**FTO Alpha-ketoglutarate-dependent dioxygenase FTO in Sus scrofa**

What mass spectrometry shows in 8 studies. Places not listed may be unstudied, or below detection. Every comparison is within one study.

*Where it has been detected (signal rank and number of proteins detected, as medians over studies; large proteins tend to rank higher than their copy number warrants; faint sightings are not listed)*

• endometrium | rank 1900 of 5100 (1 study)
• cerebral cortex | rank 2100 of 4600 (1 study)
• pituitary gland | rank 3000 of 6400 (1 study)
• pancreas | rank 3100 of 6500 (2 studies, 2800 to 3300)
• liver | rank 3600 of 5600 (1 study)
• lung | rank 3900 of 6100 (1 study)
• pancreatic ductal organoids | rank 5000 of 8300 (1 study)